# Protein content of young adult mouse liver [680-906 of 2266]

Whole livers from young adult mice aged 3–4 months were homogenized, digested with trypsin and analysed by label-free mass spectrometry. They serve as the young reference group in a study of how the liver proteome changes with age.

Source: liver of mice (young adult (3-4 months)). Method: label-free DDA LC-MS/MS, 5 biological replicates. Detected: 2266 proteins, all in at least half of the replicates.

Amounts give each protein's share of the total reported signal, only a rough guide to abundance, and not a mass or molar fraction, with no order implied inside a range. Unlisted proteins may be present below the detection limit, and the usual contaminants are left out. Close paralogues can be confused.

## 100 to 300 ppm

- Aars1
- Abhd11
- Acox2
- Actr2
- Agxt
- Ahsa1
- Akr1b8
- Aldoa
- Anp32a
- Ap1b1
- Ap2a2
- Arcn1
- Armc1
- Arpc3
- Atad1
- Atp11c
- Atp1b3
- Atp2a2
- Bag3
- Bbox1
- Bckdha
- Cand1
- Cbr4
- Cct4
- Cct5
- Cct7
- Cct8
- Ces1e
- Ces2g
- Cfl2
- Chchd2
- Chchd3
- Clint1
- Clybl
- Cnpy2
- Copa
- Copb1
- Cope
- Copg1
- Coq8a
- Cpt1a
- Creg1
- Crip2
- Cstb
- Ctnna1
- Ctsz
- Cyp2c23
- Cyp4a12a
- Cyp4v2
- Cyp7b1
- Cyp8b1
- Dars1
- Ddx39b
- Dhcr7
- Dhfr
- Dmd
- Dnaja1
- Dnpep
- Dynll2
- Ebp
- Eci2
- Ehd1
- Ehd3
- Eif2s3x
- Eif3a
- Eif4a2
- Eif4b
- Eif4e
- Eif4g1
- Eprs1
- Fads1
- Fads2
- Fahd1
- Fam136a
- Farsa
- Fbl
- Fech
- Fgb
- Fis1
- Fkbp4
- G6pc1
- Galk1
- Gc
- Gck
- Gckr
- Gclm
- Get3
- Gk
- Glrx5
- Gls2
- Gpd1l
- Gpd2
- Gpt2
- Gss
- Gsta4
- Gstm3
- H2-K1
- H2ax
- H6pd
- Hdhd3
- Hmgcs1
- Hmox2
- Hnrnpab
- Hnrnpd
- Hnrnpl
- Hoga1
- Hsd17b2
- Hsd3b5
- Ide
- Idh3a
- Igha
- Kgd4
- Kpnb1
- Lcp1
- Lima1
- Lipa
- Lrpprc
- Macrod1
- Mavs
- Mccc1
- Mcee
- Mecr
- Mettl26
- Mgll
- Mix23
- Mpc1
- Mpst
- Mtpn
- Mvp
- Mydgf
- Myl6
- Myo6
- Nadk2
- Nampt
- Nat8f2
- Naxe
- Ndufa12
- Ndufa4
- Ndufa5
- Ndufb1
- Ndufb3
- Ndufb4
- Ndufc2
- Ndufs5
- Ndufv2
- Nherf1
- Nomo1
- Nucb1
- Oplah
- Papss2
- Pcbp2
- Pcyox1
- Pcyt2
- Pdxk
- Pdzk1
- Pemt
- Pex19
- Pgd
- Phyh
- Pkm
- Plec
- Pmm2
- Pmpca
- Pon3
- Ppa2
- Ppid
- Prkcsh
- Prodh2
- Psma1
- Psma4
- Psma7
- Psmb1
- Psmb2
- Psmd4
- Psmd7
- Ptges3
- Ptgr2
- Pura
- Pxmp2
- Rab14
- Rab1a
- Rab7a
- Rac1/Rac3
- Ran
- Rhoa
- Rmdn2
- Rmdn3
- Rpl13a
- Rpl18a
- Rpl36
- Rpl39
- Rps11
- Rps27l
- Rps9
- Sar1a
- Scly
- Scpep1
- Scrn2
- Sec13
- Sec23a
- Septin7
- Sfpq
- Sh3bgrl
- Shpk
- Slc25a11
- Slco1b2
- Ssr1
- Ssr4
- Stip1
- Strap
- Surf4
- Tcp1
- Tgm2
- Thrsp
- Timm9
- Tln1
- Ttc36
- Ttc38
- Tubb5
- Txn2
- Txnl1
- Ugt1a6
- Usp5
- Vdac3
- Wdr1
- Xylb
- Ywhaq